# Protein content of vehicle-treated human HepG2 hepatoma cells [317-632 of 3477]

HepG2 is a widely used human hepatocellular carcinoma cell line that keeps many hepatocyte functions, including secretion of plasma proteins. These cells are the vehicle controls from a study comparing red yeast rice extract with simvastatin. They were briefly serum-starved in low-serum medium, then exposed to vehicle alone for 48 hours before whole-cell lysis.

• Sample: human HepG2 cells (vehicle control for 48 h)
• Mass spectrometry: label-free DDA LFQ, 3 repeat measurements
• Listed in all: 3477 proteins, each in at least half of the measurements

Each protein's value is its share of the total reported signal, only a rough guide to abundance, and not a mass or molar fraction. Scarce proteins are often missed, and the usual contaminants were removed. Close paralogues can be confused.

{"symbol": "RCN1", "abundance (ppm)": 670}
{"symbol": "PSMC2", "abundance (ppm)": 670}
{"symbol": "ANXA7", "abundance (ppm)": 670}
{"symbol": "PPA1", "abundance (ppm)": 670}
{"symbol": "RPL17", "abundance (ppm)": 670}
{"symbol": "RPL13A", "abundance (ppm)": 670}
{"symbol": "CAVIN1", "abundance (ppm)": 660}
{"symbol": "KIF5B", "abundance (ppm)": 660}
{"symbol": "SRSF1", "abundance (ppm)": 660}
{"symbol": "SLC25A1", "abundance (ppm)": 660}
{"symbol": "HNRNPA0", "abundance (ppm)": 660}
{"symbol": "CAPG", "abundance (ppm)": 650}
{"symbol": "GART", "abundance (ppm)": 650}
{"symbol": "ASPH", "abundance (ppm)": 640}
{"symbol": "YWHAH", "abundance (ppm)": 640}
{"symbol": "DDX17", "abundance (ppm)": 640}
{"symbol": "SF3B3", "abundance (ppm)": 640}
{"symbol": "GARS1", "abundance (ppm)": 640}
{"symbol": "PSMA3", "abundance (ppm)": 630}
{"symbol": "ESD", "abundance (ppm)": 630}
{"symbol": "MANF", "abundance (ppm)": 630}
{"symbol": "AHNAK2", "abundance (ppm)": 630}
{"symbol": "ANXA4", "abundance (ppm)": 630}
{"symbol": "PSMC4", "abundance (ppm)": 630}
{"symbol": "USP5", "abundance (ppm)": 620}
{"symbol": "RPL11", "abundance (ppm)": 620}
{"symbol": "XRN2", "abundance (ppm)": 620}
{"symbol": "IMPDH2", "abundance (ppm)": 620}
{"symbol": "RPL26", "abundance (ppm)": 610}
{"symbol": "SNRNP200", "abundance (ppm)": 610}
{"symbol": "FH", "abundance (ppm)": 610}
{"symbol": "RPS26/RPS26P11", "abundance (ppm)": 610}
{"symbol": "COPG1", "abundance (ppm)": 600}
{"symbol": "PSMD3", "abundance (ppm)": 600}
{"symbol": "RPL35A", "abundance (ppm)": 600}
{"symbol": "PTGES3", "abundance (ppm)": 600}
{"symbol": "IPO7", "abundance (ppm)": 600}
{"symbol": "PDLIM1", "abundance (ppm)": 600}
{"symbol": "PABPC1", "abundance (ppm)": 600}
{"symbol": "RUVBL2", "abundance (ppm)": 590}
{"symbol": "CTSB", "abundance (ppm)": 590}
{"symbol": "SOD2", "abundance (ppm)": 590}
{"symbol": "FBL", "abundance (ppm)": 590}
{"symbol": "FKBP1A", "abundance (ppm)": 590}
{"symbol": "SNRNP70", "abundance (ppm)": 580}
{"symbol": "CD44", "abundance (ppm)": 580}
{"symbol": "TUBB8", "abundance (ppm)": 570}
{"symbol": "PSMA5", "abundance (ppm)": 570}
{"symbol": "DCTN1", "abundance (ppm)": 570}
{"symbol": "DPYSL2", "abundance (ppm)": 570}
{"symbol": "COX4I1", "abundance (ppm)": 570}
{"symbol": "CTSD", "abundance (ppm)": 570}
{"symbol": "CACYBP", "abundance (ppm)": 560}
{"symbol": "DNAJA1", "abundance (ppm)": 560}
{"symbol": "ACTR2", "abundance (ppm)": 560}
{"symbol": "TPR", "abundance (ppm)": 560}
{"symbol": "HNRNPUL1", "abundance (ppm)": 550}
{"symbol": "RTCB", "abundance (ppm)": 550}
{"symbol": "CTSZ", "abundance (ppm)": 550}
{"symbol": "RAB11B/RAB11A", "abundance (ppm)": 550}
{"symbol": "CPNE1", "abundance (ppm)": 550}
{"symbol": "FKBP4", "abundance (ppm)": 550}
{"symbol": "CNDP2", "abundance (ppm)": 550}
{"symbol": "HP1BP3", "abundance (ppm)": 550}
{"symbol": "EIF4B", "abundance (ppm)": 550}
{"symbol": "WARS1", "abundance (ppm)": 550}
{"symbol": "OAT", "abundance (ppm)": 550}
{"symbol": "NNT", "abundance (ppm)": 540}
{"symbol": "DCTN2", "abundance (ppm)": 540}
{"symbol": "PSMA6", "abundance (ppm)": 540}
{"symbol": "ARCN1", "abundance (ppm)": 540}
{"symbol": "KARS1", "abundance (ppm)": 540}
{"symbol": "PRPF19", "abundance (ppm)": 540}
{"symbol": "SEPTIN9", "abundance (ppm)": 530}
{"symbol": "ATP5PB", "abundance (ppm)": 530}
{"symbol": "NOP56", "abundance (ppm)": 530}
{"symbol": "PAFAH1B3", "abundance (ppm)": 530}
{"symbol": "OTUB1", "abundance (ppm)": 530}
{"symbol": "SRRT", "abundance (ppm)": 530}
{"symbol": "B4DVJ0", "abundance (ppm)": 530}
{"symbol": "STRAP", "abundance (ppm)": 530}
{"symbol": "FUS", "abundance (ppm)": 530}
{"symbol": "VAT1", "abundance (ppm)": 530}
{"symbol": "DDT/DDTL", "abundance (ppm)": 520}
{"symbol": "CLTA", "abundance (ppm)": 520}
{"symbol": "LARS1", "abundance (ppm)": 520}
{"symbol": "TOP1", "abundance (ppm)": 520}
{"symbol": "SF3B2", "abundance (ppm)": 520}
{"symbol": "HSD17B10", "abundance (ppm)": 520}
{"symbol": "DLD", "abundance (ppm)": 520}
{"symbol": "GSS", "abundance (ppm)": 520}
{"symbol": "IARS1", "abundance (ppm)": 520}
{"symbol": "RPS27", "abundance (ppm)": 520}
{"symbol": "PSMC1", "abundance (ppm)": 510}
{"symbol": "GOT1", "abundance (ppm)": 510}
{"symbol": "RBM3", "abundance (ppm)": 510}
{"symbol": "GBE1", "abundance (ppm)": 510}
{"symbol": "RUVBL1", "abundance (ppm)": 510}
{"symbol": "COTL1", "abundance (ppm)": 510}
{"symbol": "PCMT1", "abundance (ppm)": 510}
{"symbol": "EIF2S2", "abundance (ppm)": 510}
{"symbol": "SRSF2", "abundance (ppm)": 500}
{"symbol": "RAB10", "abundance (ppm)": 500}
{"symbol": "PSMC5", "abundance (ppm)": 500}
{"symbol": "RPS21", "abundance (ppm)": 500}
{"symbol": "ACADVL", "abundance (ppm)": 500}
{"symbol": "LRRC59", "abundance (ppm)": 500}
{"symbol": "PA2G4", "abundance (ppm)": 500}
{"symbol": "LAMP1", "abundance (ppm)": 490}
{"symbol": "YARS1", "abundance (ppm)": 490}
{"symbol": "EIF3L", "abundance (ppm)": 490}
{"symbol": "GLG1", "abundance (ppm)": 490}
{"symbol": "RECQL", "abundance (ppm)": 490}
{"symbol": "PRDX4", "abundance (ppm)": 490}
{"symbol": "SRSF7", "abundance (ppm)": 490}
{"symbol": "LASP1", "abundance (ppm)": 490}
{"symbol": "MAT2A", "abundance (ppm)": 490}
{"symbol": "SRSF3", "abundance (ppm)": 490}
{"symbol": "PSMD11", "abundance (ppm)": 490}
{"symbol": "EEF1D", "abundance (ppm)": 480}
{"symbol": "HPRT1", "abundance (ppm)": 480}
{"symbol": "STT3A", "abundance (ppm)": 480}
{"symbol": "DDX5", "abundance (ppm)": 480}
{"symbol": "EIF3B", "abundance (ppm)": 480}
{"symbol": "SH3BGRL3", "abundance (ppm)": 480}
{"symbol": "CAPZA1", "abundance (ppm)": 480}
{"symbol": "CTNND1", "abundance (ppm)": 480}
{"symbol": "CHMP4B", "abundance (ppm)": 480}
{"symbol": "RBMX", "abundance (ppm)": 480}
{"symbol": "CNN2", "abundance (ppm)": 480}
{"symbol": "SDHA", "abundance (ppm)": 480}
{"symbol": "CAPRIN1", "abundance (ppm)": 480}
{"symbol": "GLO1", "abundance (ppm)": 480}
{"symbol": "ALDH9A1", "abundance (ppm)": 470}
{"symbol": "CD59", "abundance (ppm)": 470}
{"symbol": "CAND1", "abundance (ppm)": 470}
{"symbol": "ANP32A", "abundance (ppm)": 470}
{"symbol": "B7Z5V0", "abundance (ppm)": 470}
{"symbol": "H2AZ2/H2AZ1", "abundance (ppm)": 460}
{"symbol": "PTMS", "abundance (ppm)": 460}
{"symbol": "TPT1", "abundance (ppm)": 460}
{"symbol": "PSMB1", "abundance (ppm)": 460}
{"symbol": "PSMB6", "abundance (ppm)": 460}
{"symbol": "PSMA2", "abundance (ppm)": 460}
{"symbol": "PRMT1", "abundance (ppm)": 460}
{"symbol": "STAT1", "abundance (ppm)": 460}
{"symbol": "AIFM1", "abundance (ppm)": 450}
{"symbol": "UBA2", "abundance (ppm)": 450}
{"symbol": "MAPRE1", "abundance (ppm)": 450}
{"symbol": "DDX21", "abundance (ppm)": 450}
{"symbol": "ACOT9", "abundance (ppm)": 450}
{"symbol": "DIAPH1", "abundance (ppm)": 450}
{"symbol": "CCT2", "abundance (ppm)": 450}
{"symbol": "ELAVL1", "abundance (ppm)": 450}
{"symbol": "EFTUD2", "abundance (ppm)": 450}
{"symbol": "SEC31A", "abundance (ppm)": 440}
{"symbol": "PAICS", "abundance (ppm)": 440}
{"symbol": "NARS1", "abundance (ppm)": 440}
{"symbol": "RBBP7", "abundance (ppm)": 440}
{"symbol": "NASP", "abundance (ppm)": 440}
{"symbol": "PSMC3", "abundance (ppm)": 440}
{"symbol": "ATP2A2", "abundance (ppm)": 440}
{"symbol": "CORO1C", "abundance (ppm)": 440}
{"symbol": "FEN1", "abundance (ppm)": 430}
{"symbol": "DDX1", "abundance (ppm)": 430}
{"symbol": "CDC37", "abundance (ppm)": 430}
{"symbol": "LAP3", "abundance (ppm)": 430}
{"symbol": "USP14", "abundance (ppm)": 430}
{"symbol": "RBM14", "abundance (ppm)": 430}
{"symbol": "DDX39B", "abundance (ppm)": 430}
{"symbol": "SEC22B", "abundance (ppm)": 430}
{"symbol": "DHX15", "abundance (ppm)": 430}
{"symbol": "HSD17B12", "abundance (ppm)": 430}
{"symbol": "PPM1G", "abundance (ppm)": 430}
{"symbol": "VASP", "abundance (ppm)": 430}
{"symbol": "CTNNA1", "abundance (ppm)": 430}
{"symbol": "MAP1B", "abundance (ppm)": 430}
{"symbol": "PSMC6", "abundance (ppm)": 420}
{"symbol": "RPL37A", "abundance (ppm)": 420}
{"symbol": "RANGAP1", "abundance (ppm)": 420}
{"symbol": "RPL24", "abundance (ppm)": 420}
{"symbol": "PSMD6", "abundance (ppm)": 420}
{"symbol": "SLC25A5", "abundance (ppm)": 420}
{"symbol": "SH3BGRL", "abundance (ppm)": 420}
{"symbol": "ANXA11", "abundance (ppm)": 420}
{"symbol": "CBX3", "abundance (ppm)": 420}
{"symbol": "RPL22", "abundance (ppm)": 420}
{"symbol": "NOP58", "abundance (ppm)": 420}
{"symbol": "AP2B1", "abundance (ppm)": 420}
{"symbol": "GSN", "abundance (ppm)": 410}
{"symbol": "CYB5B", "abundance (ppm)": 410}
{"symbol": "EIF4A3", "abundance (ppm)": 410}
{"symbol": "ATP5PD", "abundance (ppm)": 410}
{"symbol": "RBBP4", "abundance (ppm)": 410}
{"symbol": "SUPT16H", "abundance (ppm)": 410}
{"symbol": "TUBB", "abundance (ppm)": 400}
{"symbol": "DARS1", "abundance (ppm)": 400}
{"symbol": "TUBB3", "abundance (ppm)": 400}
{"symbol": "OCIAD2", "abundance (ppm)": 400}
{"symbol": "NUCB1", "abundance (ppm)": 400}
{"symbol": "GRHPR", "abundance (ppm)": 400}
{"symbol": "ARF1/ARF3", "abundance (ppm)": 400}
{"symbol": "GMPS", "abundance (ppm)": 400}
{"symbol": "EMD", "abundance (ppm)": 390}
{"symbol": "ITGAV", "abundance (ppm)": 390}
{"symbol": "DPYSL3", "abundance (ppm)": 390}
{"symbol": "CBR1", "abundance (ppm)": 390}
{"symbol": "EIF6", "abundance (ppm)": 390}
{"symbol": "CYC1", "abundance (ppm)": 390}
{"symbol": "MIF", "abundance (ppm)": 390}
{"symbol": "HNRNPH3", "abundance (ppm)": 390}
{"symbol": "DKFZp686F18120", "abundance (ppm)": 390}
{"symbol": "ALYREF", "abundance (ppm)": 390}
{"symbol": "B2M", "abundance (ppm)": 390}
{"symbol": "AK2", "abundance (ppm)": 390}
{"symbol": "RNPEP", "abundance (ppm)": 390}
{"symbol": "PAFAH1B1", "abundance (ppm)": 390}
{"symbol": "SMC3", "abundance (ppm)": 390}
{"symbol": "CS", "abundance (ppm)": 380}
{"symbol": "MAPK1", "abundance (ppm)": 380}
{"symbol": "UBE2L3/UBE2L5", "abundance (ppm)": 380}
{"symbol": "NPC2", "abundance (ppm)": 380}
{"symbol": "DDX46", "abundance (ppm)": 380}
{"symbol": "STOML2", "abundance (ppm)": 380}
{"symbol": "SLC25A24", "abundance (ppm)": 380}
{"symbol": "IFI16", "abundance (ppm)": 380}
{"symbol": "REEP5", "abundance (ppm)": 380}
{"symbol": "HARS1", "abundance (ppm)": 380}
{"symbol": "SEPTIN11", "abundance (ppm)": 370}
{"symbol": "CAT", "abundance (ppm)": 370}
{"symbol": "LGALS3", "abundance (ppm)": 370}
{"symbol": "PODXL", "abundance (ppm)": 370}
{"symbol": "LTA4H", "abundance (ppm)": 370}
{"symbol": "PSAP", "abundance (ppm)": 370}
{"symbol": "SUMO2", "abundance (ppm)": 370}
{"symbol": "TRAP1", "abundance (ppm)": 370}
{"symbol": "TXNL1", "abundance (ppm)": 370}
{"symbol": "RSL1D1", "abundance (ppm)": 370}
{"symbol": "CSNK2A1", "abundance (ppm)": 370}
{"symbol": "TPP2", "abundance (ppm)": 360}
{"symbol": "PSMD7", "abundance (ppm)": 360}
{"symbol": "TBCB", "abundance (ppm)": 360}
{"symbol": "MARS1", "abundance (ppm)": 360}
{"symbol": "RPS15", "abundance (ppm)": 360}
{"symbol": "LSS", "abundance (ppm)": 360}
{"symbol": "SMC1A", "abundance (ppm)": 360}
{"symbol": "AKR1A1", "abundance (ppm)": 360}
{"symbol": "OSBP", "abundance (ppm)": 360}
{"symbol": "RAB14", "abundance (ppm)": 360}
{"symbol": "CHORDC1", "abundance (ppm)": 360}
{"symbol": "SNRPD1", "abundance (ppm)": 360}
{"symbol": "ANXA3", "abundance (ppm)": 360}
{"symbol": "SLC3A2", "abundance (ppm)": 360}
{"symbol": "SSR4", "abundance (ppm)": 360}
{"symbol": "MYBBP1A", "abundance (ppm)": 360}
{"symbol": "PSMB4", "abundance (ppm)": 350}
{"symbol": "RAB1B/RAB1C", "abundance (ppm)": 350}
{"symbol": "SAMHD1", "abundance (ppm)": 350}
{"symbol": "TTLL12", "abundance (ppm)": 350}
{"symbol": "ATP1A1", "abundance (ppm)": 350}
{"symbol": "SRP14", "abundance (ppm)": 350}
{"symbol": "SF3A1", "abundance (ppm)": 350}
{"symbol": "DBN1", "abundance (ppm)": 350}
{"symbol": "DHCR7", "abundance (ppm)": 350}
{"symbol": "GCN1", "abundance (ppm)": 350}
{"symbol": "ARPC3", "abundance (ppm)": 350}
{"symbol": "ELOC", "abundance (ppm)": 350}
{"symbol": "CYCS", "abundance (ppm)": 350}
{"symbol": "THRAP3", "abundance (ppm)": 340}
{"symbol": "PFAS", "abundance (ppm)": 340}
{"symbol": "ARPC4", "abundance (ppm)": 340}
{"symbol": "USO1", "abundance (ppm)": 340}
{"symbol": "UGP2", "abundance (ppm)": 340}
{"symbol": "LRRC47", "abundance (ppm)": 340}
{"symbol": "ELOB", "abundance (ppm)": 340}
{"symbol": "EFHD2", "abundance (ppm)": 340}
{"symbol": "BLVRB", "abundance (ppm)": 340}
{"symbol": "ATP5PO", "abundance (ppm)": 340}
{"symbol": "GNAI2", "abundance (ppm)": 340}
{"symbol": "SUB1", "abundance (ppm)": 340}
{"symbol": "MYO6", "abundance (ppm)": 340}
{"symbol": "HNRNPH1", "abundance (ppm)": 340}
{"symbol": "PCYOX1", "abundance (ppm)": 340}
{"symbol": "ERP44", "abundance (ppm)": 340}
{"symbol": "GSPT1", "abundance (ppm)": 340}
{"symbol": "SLC16A3", "abundance (ppm)": 340}
{"symbol": "PSMD13", "abundance (ppm)": 340}
{"symbol": "ATP5F1C", "abundance (ppm)": 340}
{"symbol": "ARHGDIB", "abundance (ppm)": 330}
{"symbol": "ERO1A", "abundance (ppm)": 330}
{"symbol": "MTCH2", "abundance (ppm)": 330}
{"symbol": "PSMD12", "abundance (ppm)": 330}
{"symbol": "PSMA4", "abundance (ppm)": 330}
{"symbol": "UPF1", "abundance (ppm)": 330}
{"symbol": "PRPF6", "abundance (ppm)": 330}
{"symbol": "PUF60", "abundance (ppm)": 330}
{"symbol": "PDHA1", "abundance (ppm)": 330}
{"symbol": "EIF5B", "abundance (ppm)": 330}
{"symbol": "SUN2", "abundance (ppm)": 330}
{"symbol": "PACSIN2", "abundance (ppm)": 330}
{"symbol": "RCC2", "abundance (ppm)": 330}
{"symbol": "CHCHD3", "abundance (ppm)": 330}
{"symbol": "PSMB2", "abundance (ppm)": 330}
{"symbol": "DDX6", "abundance (ppm)": 330}
{"symbol": "NDUFS1", "abundance (ppm)": 320}
{"symbol": "LAMC1", "abundance (ppm)": 320}
{"symbol": "EIF3E", "abundance (ppm)": 320}
{"symbol": "SEC61A1", "abundance (ppm)": 320}
{"symbol": "RPL38", "abundance (ppm)": 320}
{"symbol": "VAPA", "abundance (ppm)": 320}
{"symbol": "EIF1AX/EIF1AY", "abundance (ppm)": 320}
{"symbol": "SRP9", "abundance (ppm)": 320}
{"symbol": "FUBP1", "abundance (ppm)": 320}
{"symbol": "ANP32B", "abundance (ppm)": 320}
{"symbol": "TFAM", "abundance (ppm)": 320}
{"symbol": "ATP1B1", "abundance (ppm)": 320}